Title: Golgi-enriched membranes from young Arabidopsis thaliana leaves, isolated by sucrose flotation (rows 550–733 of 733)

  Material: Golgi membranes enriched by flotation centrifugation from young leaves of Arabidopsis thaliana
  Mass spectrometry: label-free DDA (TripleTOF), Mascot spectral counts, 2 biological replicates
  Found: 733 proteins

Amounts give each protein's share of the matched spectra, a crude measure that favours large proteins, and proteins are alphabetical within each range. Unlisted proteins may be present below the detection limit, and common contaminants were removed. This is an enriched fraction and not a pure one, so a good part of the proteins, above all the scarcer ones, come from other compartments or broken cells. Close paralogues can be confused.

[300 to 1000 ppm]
Asparagine synthetase [glutamine-hydrolyzing] 2 (ASN2); Probable protein phosphatase 2C 9 (At1g22280); Chaperonin CPN60-like 1, mitochondrial (At2g33210/CPN60); unknown protein (AT3G52230.1); Protein CHAPERONE-LIKE PROTEIN OF POR1, chloroplastic (CPP1); Dynamin-2A (DRP2A); Peroxidase 12 (PER12); Alpha-glucan phosphorylase 2, cytosolic (PHS2); Protochlorophyllide reductase B, chloroplastic (PORB); Protein PLASTID TRANSCRIPTIONALLY ACTIVE 16, chloroplastic (PTAC16); Protein RETICULATA-RELATED 3, chloroplastic (RER3); Large ribosomal subunit protein uL23y (RPL23AB); Small ribosomal subunit protein eS10x (RPS10C); Transmembrane 9 superfamily member 11 (TMN11); Ribonuclease TUDOR 1 (TSN1); Vacuolar-sorting receptor 3 (VSR3).

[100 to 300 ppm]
ABC transporter B family member 29, chloroplastic (ABCB29); ABC transporter G family member 11 (ABCG11); ABC transporter G family member 12 (ABCG12); Calcium-transporting ATPase 8, plasma membrane-type (ACA8); Aconitate hydratase 1 (ACO1); Serine--glyoxylate aminotransferase (AGT1); ATPase 10, plasma membrane-type (AHA10); Actin-interacting protein 1-2 (AIP1-2); Ankyrin repeat domain-containing protein 2A (AKR2A); Alanine aminotransferase 1, mitochondrial (ALAAT1); Aminopeptidase M1 (APM1); Aspartate aminotransferase, mitochondrial (ASP1); Probable methyltransferase PMT2 (At1g26850); unknown protein (At1g33810); Leucine-rich repeat protein kinase family protein (AT1G51805.1); Probable LRR receptor-like serine/threonine-protein kinase At1g53430 (At1g53430).
S-adenosyl-L-methionine-dependent methyltransferases superfamily protein (At1g55450); Major facilitator superfamily protein (At1g64650); ADP-glucose pyrophosphorylase family protein (AT1G74910.1); SPFH/Band 7/PHB domain-containing membrane-associated protein family (At2g03510); Uncharacterized TPR repeat-containing protein At2g32450 (At2g32450); Uncharacterized protein At2g37660, chloroplastic (At2g37660); Eukaryotic translation initiation factor 2 subunit alpha homolog (At2g40290); Calcium-binding EF-hand family protein (At2g44310); Nascent polypeptide-associated complex subunit alpha-like protein 1 (At3g12390); alpha/beta-Hydrolases superfamily protein (At3g23600); INVOLVED IN: protein processing (At3g44330); ATP synthase subunit d, mitochondrial (At3g52300); Family of unknown function (DUF662) (At3g52920); Tetratricopeptide repeat (TPR)-like superfamily protein (At3g53560); Eukaryotic aspartyl protease family protein (At3g54400); Beta-glucosidase, GBA2 type family protein (AT4G10060.1).
NAD(P)-binding Rossmann-fold superfamily protein (At4g33360); Peptidase M20/M25/M40 family protein (At4g38220); Coatomer subunit delta (At5g05010); Uncharacterized protein At5g13720 (At5g13720); Nascent polypeptide-associated complex subunit alpha-like protein 3 (At5g13850); unknown protein (AT5G16660.1); LOCATED IN: mitochondrion, chloroplast thylakoid membrane, chloroplast, plastid, chloroplast envelope (At5g23890); eukaryotic translation initiation factor 3B-2 (AT5G25780.1); GDP-mannose 3,5-epimerase (At5g28840); TLD-domain containing nucleolar protein (At5g39590); unknown protein (At5g52420); Dihydrolipoyllysine-residue succinyltransferase component of 2-oxoglutarate dehydrogenase complex 1, mitochondrial (At5g55070); D-xylose-proton symporter-like 3, chloroplastic (At5g59250); AT5g66420/K1F13_7 (At5g66420); ATP synthase gamma chain 1, chloroplastic (ATPC1); ATP synthase subunit delta, chloroplastic (ATPD).
Amino acid transporter AVT6A (AVT6A); Brefeldin A-inhibited guanine nucleotide-exchange protein 5 (BIG5); Serine/threonine-protein kinase BSK1 (BSK1); Cinnamyl alcohol dehydrogenase 4 (CAD4); Callose synthase 9 (CALS9); Cyclase-associated protein 1 (CAP1); NADH--cytochrome b5 reductase 1 (CBR1); Cytosolic calcium-binding protein 2 (CCaP2); T-complex protein 1 subunit beta (CCT2); T-complex protein 1 subunit gamma (CCT3); T-complex protein 1 subunit zeta 2 (CCT6B); T-complex protein 1 subunit eta (CCT7); Clathrin heavy chain 2 (CHC2); Magnesium-chelatase subunit ChlI-1, chloroplastic (CHLI1); Magnesium protoporphyrin IX methyltransferase, chloroplastic (CHLM); Protein CHUP1, chloroplastic (CHUP1).
Clathrin light chain 2 (CLC2); Probable calcium-binding protein CML13 (CML13); Chloroplast stem-loop binding protein of 41 kDa a, chloroplastic (CSP41A); Peptidyl-prolyl cis-trans isomerase CYP19-1 (CYP19-1); Cytochrome P450 71B28 (CYP71B28); Cytochrome P450 86A2 (CYP86A2); Bifunctional L-3-cyanoalanine synthase/cysteine synthase C1, mitochondrial (CYSC1); 7-dehydrocholesterol reductase (DWF5); Pyruvate dehydrogenase E1 component subunit alpha-1, mitochondrial (E1 ALPHA); Eukaryotic translation initiation factor isoform 4G-1 (EIF(ISO)4G1); NADH dehydrogenase [ubiquinone] iron-sulfur protein 1, mitochondrial (EMB1467); Probable methyltransferase PMT21 (ERD3); Fatty-acid-binding protein 1 (FAP1); Fructose-bisphosphate aldolase 6, cytosolic (FBA6); Formate dehydrogenase, chloroplastic/mitochondrial (FDH1); Receptor-like protein kinase FERONIA (FER).
Fasciclin-like arabinogalactan protein 7 (FLA7); ATP-dependent zinc metalloprotease FTSH 1, chloroplastic (FTSH1); ATP-dependent zinc metalloprotease FTSH 12, chloroplastic (FTSH12); Fumarate hydratase 2 (FUM2); Polygalacturonate 4-alpha-galacturonosyltransferase (GAUT1); Guanosine nucleotide diphosphate dissociation inhibitor 2 (GDI2); Glycine dehydrogenase (decarboxylating) 2, mitochondrial (GLDP2); Glyoxylate/succinic semialdehyde reductase 1 (GLYR1); Probable phospholipid hydroperoxide glutathione peroxidase 6, mitochondrial (GPX6); Glutathione S-transferase U13 (GSTU13); Hypersensitive-induced response protein 4 (HIR4); Glycerate dehydrogenase HPR, peroxisomal (HPR); Heat shock 70 kDa protein 7, chloroplastic (HSP70-7); Hexokinase-2 (HXK2); Jacalin-related lectin 34 (JAL34); Probable voltage-gated potassium channel subunit beta (KAB1).
Long chain acyl-CoA synthetase 1 (LACS1); L-type lectin-domain containing receptor kinase IV.1 (LECRK41); Monodehydroascorbate reductase 2 (MDAR2); Methylesterase 2 (MES2); MLP-like protein 423 (MLP423); Monosaccharide-sensing protein 2 (MSSP2); N-terminal acetyltransferase A complex auxiliary subunit NAA15 (NAA15); NADH dehydrogenase [ubiquinone] iron-sulfur protein 2 (NAD7); NADH dehydrogenase [ubiquinone] iron-sulfur protein 3 (NAD9); Protein NRT1/ PTR FAMILY 1.2 (NPF1.2); Outer envelope pore protein 37, chloroplastic (OEP37); Outer envelope protein 80, chloroplastic (OEP80); Polyadenylate-binding protein 2 (PAB2); Proteasome subunit alpha type-4-A (PAC1); Proteasome subunit alpha type-5-A (PAE1); Probable plastid-lipid-associated protein 1, chloroplastic (PAP1).
Proteasome subunit beta type-4 (PBG1); Protein disulfide-isomerase 5-2 (PDIL5-2); Pyridoxal 5'-phosphate synthase subunit PDX1.3 (PDX13); Cytochrome f (petA); Pyrophosphate--fructose 6-phosphate 1-phosphotransferase subunit alpha 1 (PFP-ALPHA1); Aquaporin PIP2-2 (PIP2-2); Probable protein phosphatase 2C 20 (PPC3-1.2); Protoporphyrinogen oxidase 2, chloroplastic/mitochondrial (PPOX2); PTI1-like tyrosine-protein kinase 2 (PTI12/PTI13); Vesicle-associated protein 1-2 (PVA12); Ras-related protein RABA2a (RABA2A); Ras-related protein RABC1 (RABC1); Ras-related protein RABE1c (RABE1C); Protein REDUCED CHLOROPLAST COVERAGE 1 (REC1); UDP-arabinopyranose mutase 1 (RGP1); DEAD-box ATP-dependent RNA helicase 37 (RH37).
Large ribosomal subunit protein eL14z (RPL14A); Large ribosomal subunit protein eL28z (RPL28A); Large ribosomal subunit protein uL29z (RPL35A); Large ribosomal subunit protein uL29y (RPL35B); Large ribosomal subunit protein eL36y (RPL36B); 26S proteasome non-ATPase regulatory subunit 11 homolog (RPN6); Small ribosomal subunit protein eS10z (RPS10A); Small ribosomal subunit protein uS17x (RPS11C); Small ribosomal subunit protein eS12y (RPS12C); Small ribosomal subunit protein eS26z (RPS26B); Small ribosomal subunit protein uS3c (rps3); Small ribosomal subunit protein eS1y (RPS3AB); 26S proteasome regulatory subunit 7 homolog A (RPT1A); 26S proteasome regulatory subunit 6A homolog B (RPT5B); Reticulon-like protein B3 (RTNLB3); Reticulon-like protein B5 (RTNLB5).
S-adenosylmethionine synthase 1 (SAM1); Selenium-binding protein 2 (SBP2); Sorbitol dehydrogenase (SDH); Succinate dehydrogenase [ubiquinone] flavoprotein subunit 2, mitochondrial (SDH1-2); Protein SHOOT GRAVITROPISM 6 (SGR6); Cycloartenol-C-24-methyltransferase (SMT1); Protein STRICTOSIDINE SYNTHASE-LIKE 9 (SSL9); S-alkyl-thiohydroximate lyase SUR1 (SUR1); Protein TIC 100 (TIC100); Eukaryotic translation initiation factor 3 subunit I (TIF3I1); Aquaporin TIP1-1 (TIP1-1); Probable aquaporin TIP2-2 (TIP2-2); Transmembrane 9 superfamily member 7 (TMN7); Mitochondrial import receptor subunit TOM40-1 (TOM40-1); Transportin-1 (TRN1); Ubiquitin-activating enzyme E1 1 (UBA1).
Ubiquitin C-terminal hydrolase 13 (UBP13); UDP-glycosyltransferase 88A1 (UGT88A1); UDP-glucuronic acid decarboxylase 3 (UXS3); Protein VAC14 homolog (VAC14); Protein VACUOLELESS1 (VCL1); Vacuolar protein-sorting-associated protein 11 homolog (VPS11); Vacuolar protein sorting-associated protein 35A (VPS35A); ATP synthase protein YMF19 (YMF19).